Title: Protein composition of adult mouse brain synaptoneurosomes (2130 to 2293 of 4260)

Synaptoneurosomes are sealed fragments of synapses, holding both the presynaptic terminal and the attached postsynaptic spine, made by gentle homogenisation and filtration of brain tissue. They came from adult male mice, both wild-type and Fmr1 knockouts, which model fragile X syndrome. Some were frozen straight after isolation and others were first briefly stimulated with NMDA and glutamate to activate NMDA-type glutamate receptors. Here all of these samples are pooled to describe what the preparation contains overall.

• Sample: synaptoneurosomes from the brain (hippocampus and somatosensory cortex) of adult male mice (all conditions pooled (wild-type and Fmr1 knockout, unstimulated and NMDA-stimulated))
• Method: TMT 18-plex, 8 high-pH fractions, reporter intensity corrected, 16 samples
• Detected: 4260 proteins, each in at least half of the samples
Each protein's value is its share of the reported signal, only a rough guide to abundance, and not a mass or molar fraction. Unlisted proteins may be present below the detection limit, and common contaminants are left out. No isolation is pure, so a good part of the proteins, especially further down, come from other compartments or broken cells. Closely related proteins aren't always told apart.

Rpl15 (Large ribosomal subunit protein eL15): 62 ppm, usual location: cytoplasm; Farsb (Phenylalanine--tRNA ligase beta subunit): 62 ppm, usual location: cytoplasm; Cryzl2 (Quinone oxidoreductase-like protein 2): 62 ppm; Dmac2l (ATP synthase subunit s, mitochondrial): 62 ppm, usual location: mitochondrion; Rpl34 (Large ribosomal subunit protein eL34): 62 ppm, usual location: cytoplasm and cytosol; Gucy1a1 (Guanylate cyclase soluble subunit alpha-1): 62 ppm, usual location: cytoplasm; Syt12 (Synaptotagmin-12): 62 ppm, usual location: cytoplasmic vesicle and secretory vesicle; Prmt5 (Protein arginine N-methyltransferase 5): 62 ppm, usual location: cytoplasm and nucleus; Sun1 (SUN domain-containing protein 1): 61 ppm, usual location: nucleus and cytoplasmic vesicle; Cops6 (COP9 signalosome complex subunit 6): 61 ppm, usual location: cytoplasm and nucleus; Kcnj10 (ATP-sensitive inward rectifier potassium channel 10): 61 ppm, usual location: membrane and basolateral cell membrane; Tmem214 (Transmembrane protein 214): 61 ppm, usual location: endoplasmic reticulum; Rpl10/Rpl10l (Large ribosomal subunit protein uL16): 61 ppm, usual location: cytoplasm; Ddx19a (ATP-dependent RNA helicase DDX19A): 61 ppm, usual location: cytoplasm and nucleus; Phka1 (Phosphorylase b kinase regulatory subunit alpha, skeletal muscle isoform): 61 ppm, usual location: cell membrane; Csnk1g3 (Casein kinase I isoform gamma-3): 61 ppm, usual location: cytoplasm; Thnsl1 (Threonine synthase-like 1): 61 ppm; Sar1a (Small COPII coat GTPase SAR1A): 61 ppm, usual location: endoplasmic reticulum and Golgi; Acap2 (Arf-GAP with coiled-coil, ANK repeat and PH domain-containing protein 2): 61 ppm, usual location: endosome membrane and cell membrane; Smarca5 (SWI/SNF-related matrix-associated actin-dependent regulator of chromatin subfamily A member 5): 61 ppm, usual location: nucleus and chromosome; Flrt2 (Leucine-rich repeat transmembrane protein FLRT2): 61 ppm, usual location: cell membrane and endoplasmic reticulum; Agpat1 (1-acyl-sn-glycerol-3-phosphate acyltransferase alpha): 61 ppm, usual location: endoplasmic reticulum; Ndc1 (Nucleoporin NDC1): 60 ppm, usual location: nucleus and nuclear pore complex; Obscn (Obscurin): 60 ppm, usual location: cytoplasm and myofibril; Mrps30 (Large ribosomal subunit protein mL65): 60 ppm, usual location: mitochondrion; Trappc3 (Trafficking protein particle complex subunit 3): 60 ppm, usual location: Golgi and endoplasmic reticulum; Ehd4 (EH domain-containing protein 4): 60 ppm, usual location: early endosome membrane and recycling endosome membrane; Dock9 (Dedicator of cytokinesis protein 9): 60 ppm, usual location: endomembrane system; Grid1 (Glutamate receptor ionotropic, delta-1): 60 ppm, usual location: postsynaptic cell membrane.
Lamb2 (Laminin subunit beta-2): 60 ppm, usual location: secreted and extracellular space; Blvra (Biliverdin reductase A): 60 ppm, usual location: cytoplasm and cytosol; Syt3 (Synaptotagmin-3): 60 ppm, usual location: cell membrane and cytoplasmic vesicle; Vps25 (Vacuolar protein-sorting-associated protein 25): 60 ppm, usual location: cytoplasm and endosome membrane; Psd (PH and SEC7 domain-containing protein 1): 60 ppm, usual location: cell membrane and cell projection; Celf2 (CUGBP Elav-like family member 2): 60 ppm, usual location: nucleus and cytoplasm; Nploc4 (Nuclear protein localization protein 4 homolog): 59 ppm, usual location: cytoplasm and cytosol; Prrt3 (Proline-rich transmembrane protein 3): 59 ppm, usual location: membrane; Dcaf7 (DDB1- and CUL4-associated factor 7): 59 ppm, usual location: cytoplasm and nucleus; Nlgn3 (Neuroligin-3): 59 ppm, usual location: cell membrane and synapse; Inpp5a (Inositol polyphosphate-5-phosphatase A): 59 ppm, usual location: cell membrane and cell projection; Tmcc2 (Transmembrane and coiled-coil domains protein 2): 59 ppm, usual location: endoplasmic reticulum; Agap1 (Arf-GAP with GTPase, ANK repeat and PH domain-containing protein 1): 59 ppm; Abcb1a/Abcb1b (ATP-dependent translocase ABCB1): 59 ppm, usual location: cell membrane and apical cell membrane; Emc1 (ER membrane protein complex subunit 1): 59 ppm, usual location: endoplasmic reticulum; Pip4k2a (Phosphatidylinositol 5-phosphate 4-kinase type-2 alpha): 59 ppm, usual location: cell membrane and nucleus; Rps7 (Small ribosomal subunit protein eS7): 59 ppm, usual location: cytoplasm and cytoskeleton; Nup93 (Nuclear pore complex protein Nup93): 59 ppm, usual location: nucleus and nuclear pore complex; Plaa (Phospholipase A-2-activating protein): 58 ppm, usual location: nucleus and cytoplasm; Mcee (Methylmalonyl-CoA epimerase, mitochondrial): 58 ppm, usual location: mitochondrion; Mark4 (MAP/microtubule affinity-regulating kinase 4): 58 ppm, usual location: cytoplasm and cytoskeleton; Mix23 (Protein MIX23): 58 ppm; Chmp6 (Charged multivesicular body protein 6): 58 ppm, usual location: endomembrane system and endosome membrane; Mlip (Muscular LMNA-interacting protein): 58 ppm, usual location: nucleus and pml body; Macrod1 (ADP-ribose glycohydrolase MACROD1): 58 ppm, usual location: nucleus; Mblac2 (Acyl-coenzyme A thioesterase MBLAC2): 58 ppm, usual location: endoplasmic reticulum and cell membrane; Grcc10 (Protein C10): 58 ppm, usual location: cytoplasm; Eci2 (Enoyl-CoA delta isomerase 2): 58 ppm, usual location: mitochondrion and peroxisome; Tmem63b (Mechanosensitive cation channel TMEM63B): 58 ppm, usual location: cell membrane and endoplasmic reticulum.
Nisch (Nischarin): 58 ppm, usual location: cell membrane and cytoplasm; Uchl5 (Ubiquitin carboxyl-terminal hydrolase isozyme L5): 57 ppm, usual location: cytoplasm and nucleus; Abca12 (Glucosylceramide transporter ABCA12): 57 ppm, usual location: cytoplasmic vesicle and secretory vesicle membrane; Chrm1 (Muscarinic acetylcholine receptor M1): 57 ppm, usual location: cell membrane and postsynaptic cell membrane; Txndc17 (Thioredoxin domain-containing protein 17): 57 ppm, usual location: cytoplasm; Rgs20 (Regulator of G-protein signaling 20): 57 ppm, usual location: membrane and nucleus; Atp5f1d (ATP synthase F(1) complex subunit delta, mitochondrial): 57 ppm, usual location: mitochondrion; Slc25a1 (Tricarboxylate transport protein, mitochondrial): 57 ppm, usual location: mitochondrion; Mfsd4a (Major facilitator superfamily domain-containing protein 4A): 57 ppm, usual location: membrane; Rabgap1 (Rab GTPase-activating protein 1): 57 ppm, usual location: cytoplasm and cytosol; Slc4a3 (Anion exchange protein 3): 57 ppm, usual location: cell membrane; Esyt2 (Extended synaptotagmin-2): 57 ppm, usual location: cell membrane and endoplasmic reticulum; Bckdhb (2-oxoisovalerate dehydrogenase subunit beta, mitochondrial): 57 ppm, usual location: mitochondrion; Coro7 (Coronin-7): 57 ppm, usual location: Golgi and cytoplasmic vesicle; Hnrnpab (Heterogeneous nuclear ribonucleoprotein A/B): 57 ppm, usual location: nucleus and cytoplasm; Calu (Calumenin): 57 ppm, usual location: endoplasmic reticulum and Golgi; Wdr44 (WD repeat-containing protein 44): 57 ppm, usual location: cytoplasm and cytosol; Nit2 (Omega-amidase NIT2): 57 ppm, usual location: cytoplasm; Ccz1 (Vacuolar fusion protein CCZ1 homolog): 57 ppm, usual location: lysosome; Slc30a9 (Proton-coupled zinc antiporter SLC30A9, mitochondrial): 57 ppm, usual location: mitochondrion and nucleus; Pef1 (Peflin): 56 ppm, usual location: cytoplasm and endoplasmic reticulum; Snd1 (Staphylococcal nuclease domain-containing protein 1): 56 ppm, usual location: cytoplasm and nucleus; Ube2k (Ubiquitin-conjugating enzyme E2 K): 56 ppm, usual location: cytoplasm; Czib (CXXC motif containing zinc binding protein): 56 ppm; Rab27b (Ras-related protein Rab-27B): 56 ppm, usual location: membrane and late endosome; Pcdh10 (Protocadherin 10): 56 ppm; Ralgapa1 (Ral GTPase-activating protein subunit alpha-1): 56 ppm, usual location: cytoplasm and nucleus; Vipas39 (Spermatogenesis-defective protein 39 homolog): 56 ppm, usual location: cytoplasm and cytoplasmic vesicle; S100a13 (Protein S100-A13): 56 ppm, usual location: cytoplasm and secreted.
Cdip1 (Cell death-inducing p53-target protein 1): 56 ppm, usual location: late endosome membrane and lysosome; Psmb3 (Proteasome subunit beta type-3): 56 ppm, usual location: cytoplasm and nucleus; Kctd8 (BTB/POZ domain-containing protein KCTD8): 56 ppm, usual location: presynaptic cell membrane and postsynaptic cell membrane; Acp6 (Lysophosphatidic acid phosphatase type 6): 56 ppm, usual location: mitochondrion; Nat8l (N-acetylaspartate synthetase): 56 ppm, usual location: cytoplasm and microsome membrane; Pitpnm3 (Membrane-associated phosphatidylinositol transfer protein 3): 56 ppm, usual location: endomembrane system; Cyld (Ubiquitin carboxyl-terminal hydrolase CYLD): 55 ppm, usual location: cytoplasm and perinuclear region; Frrs1l (DOMON domain-containing protein FRRS1L): 55 ppm, usual location: cell membrane and synapse; Abcb7 (Iron-sulfur clusters transporter ABCB7, mitochondrial): 55 ppm, usual location: mitochondrion; Sgta (Small glutamine-rich tetratricopeptide repeat-containing protein alpha): 55 ppm, usual location: cytoplasm and nucleus; Isyna1 (Inositol-3-phosphate synthase 1): 55 ppm, usual location: cytoplasm; Impdh2 (Inosine-5'-monophosphate dehydrogenase 2): 55 ppm, usual location: cytoplasm and nucleus; Exoc7 (Exocyst complex component 7): 55 ppm, usual location: cytoplasm and cytosol; Rps17 (Small ribosomal subunit protein eS17): 55 ppm, usual location: cytoplasm and nucleus; Abhd17b (Alpha/beta hydrolase domain-containing protein 17B): 55 ppm, usual location: cell membrane and recycling endosome membrane; Emc2 (ER membrane protein complex subunit 2): 55 ppm, usual location: endoplasmic reticulum; Ctps1 (CTP synthase 1): 55 ppm, usual location: cytoplasm and cytosol; Cpt1c (Palmitoyl thioesterase CPT1C): 55 ppm, usual location: synapse and cell projection; Mlec (Malectin): 55 ppm, usual location: endoplasmic reticulum; Cpne2 (Copine-2): 55 ppm, usual location: cytoplasm and nucleus; Acy1 (Aminoacylase-1): 55 ppm, usual location: cytoplasm; Dmwd (Dystrophia myotonica WD repeat-containing protein): 55 ppm, usual location: cytoplasm and nucleus; Rell2 (RELT-like protein 2): 55 ppm, usual location: cell membrane; Spag9 (C-Jun-amino-terminal kinase-interacting protein 4): 55 ppm, usual location: cytoplasm and perinuclear region; Col4a2 (Collagen alpha-2(IV) chain): 55 ppm, usual location: secreted and extracellular space; Eif3b (Eukaryotic translation initiation factor 3 subunit B): 55 ppm, usual location: cytoplasm and stress granule; Slc25a20 (Mitochondrial carnitine/acylcarnitine carrier protein): 55 ppm, usual location: mitochondrion; Pdp1 ([Pyruvate dehydrogenase [acetyl-transferring]]-phosphatase 1, mitochondrial): 54 ppm, usual location: mitochondrion; Pnp (Purine nucleoside phosphorylase): 54 ppm, usual location: cytoplasm.
Utp18 (U3 small nucleolar RNA-associated protein 18 homolog): 54 ppm, usual location: nucleus and nucleolus; Reps1 (RalBP1-associated Eps domain-containing protein 1): 54 ppm, usual location: membrane and clathrin-coated pit; Uros (Uroporphyrinogen-III synthase): 54 ppm, usual location: cytoplasm and cytosol; Stx4 (Syntaxin-4): 54 ppm, usual location: cell membrane and cell projection; Ttc1 (Tetratricopeptide repeat protein 1): 54 ppm; Dync1i2 (Cytoplasmic dynein 1 intermediate chain 2): 54 ppm, usual location: cytoplasm and cytoskeleton; Nup133 (Nuclear pore complex protein Nup133): 54 ppm, usual location: nucleus and nuclear pore complex; Ppp6r2 (Serine/threonine-protein phosphatase 6 regulatory subunit 2): 54 ppm, usual location: cytoplasm; Cr1l (Complement component receptor 1-like protein): 54 ppm, usual location: membrane; Olfm3 (Noelin-3): 54 ppm, usual location: secreted and synapse; Tmem94 (Transmembrane protein 94): 54 ppm, usual location: endoplasmic reticulum; Nt5c3a (Cytosolic 5'-nucleotidase 3A): 53 ppm, usual location: cytoplasm; Mtres1 (Mitochondrial transcription rescue factor 1): 53 ppm, usual location: mitochondrion; Grk3 (G protein-coupled receptor kinase 3): 53 ppm, usual location: postsynapse and presynapse; Clec16a (Protein CLEC16A): 53 ppm, usual location: endosome membrane and lysosome; Ubl3 (Ubiquitin-like protein 3): 53 ppm, usual location: cell membrane; Pten (Phosphatidylinositol 3,4,5-trisphosphate 3-phosphatase and dual-specificity protein phosphatase PTEN): 53 ppm, usual location: cytoplasm and nucleus; Wdr11 (WD repeat-containing protein 11): 53 ppm, usual location: cytoplasm and cytoskeleton; Eri3 (ERI1 exoribonuclease 3): 53 ppm; Pnpo (Pyridoxine-5'-phosphate oxidase): 53 ppm; Glrx5 (Glutaredoxin-related protein 5, mitochondrial): 53 ppm, usual location: mitochondrion; Rps8 (Small ribosomal subunit protein eS8): 53 ppm, usual location: cytoplasm and membrane; Usp15 (Ubiquitin carboxyl-terminal hydrolase 15): 53 ppm, usual location: cytoplasm and nucleus; Nyap1 (Neuronal tyrosine-phosphorylated phosphoinositide-3-kinase adapter 1): 53 ppm; Pcsk1 (Neuroendocrine convertase 1): 53 ppm, usual location: cytoplasmic vesicle and secretory vesicle; Cryzl1 (Quinone oxidoreductase-like protein 1): 52 ppm, usual location: early endosome; Ppp2r2d (Serine/threonine-protein phosphatase 2A 55 kDa regulatory subunit B delta isoform): 52 ppm, usual location: cytoplasm; Mob4 (MOB-like protein phocein): 52 ppm, usual location: cytoplasm and perinuclear region; Ttc9b (Tetratricopeptide repeat protein 9B): 52 ppm.
Rbbp4 (Histone-binding protein RBBP4): 52 ppm, usual location: nucleus and chromosome; Cbx3 (Chromobox protein homolog 3): 52 ppm, usual location: nucleus; Atg3 (Ubiquitin-like-conjugating enzyme ATG3): 52 ppm, usual location: cytoplasm; Fam117b (Protein FAM117B): 52 ppm; Kif3a (Kinesin-like protein KIF3A): 52 ppm, usual location: cytoplasm and cytoskeleton; Ampd2 (AMP deaminase 2): 52 ppm; Mapk15 (Mitogen-activated protein kinase 15): 52 ppm, usual location: cytoplasm and cytoskeleton; Preb (Guanine nucleotide-exchange factor SEC12): 52 ppm, usual location: endoplasmic reticulum and nucleus; Ufm1 (Ubiquitin-fold modifier 1): 52 ppm, usual location: nucleus and cytoplasm; Bmerb1 (bMERB domain-containing protein 1): 52 ppm; Cmc1 (COX assembly mitochondrial protein homolog): 52 ppm, usual location: mitochondrion; Serpinb1a (Leukocyte elastase inhibitor A): 52 ppm, usual location: secreted and cytoplasm; Caprin1 (Caprin-1): 51 ppm, usual location: cytoplasm and cytoplasmic ribonucleoprotein granule; Adissp (Adipose-secreted signaling protein): 51 ppm, usual location: secreted; Rpl28 (Large ribosomal subunit protein eL28): 51 ppm, usual location: cytoplasm; Cul5 (Cullin-5): 51 ppm, usual location: nucleus; Pspc1 (Paraspeckle component 1): 51 ppm, usual location: nucleus and nucleolus; Rundc3a (RUN domain-containing protein 3A): 51 ppm; Ggps1 (Geranylgeranyl pyrophosphate synthase): 51 ppm, usual location: cytoplasm and perinuclear region.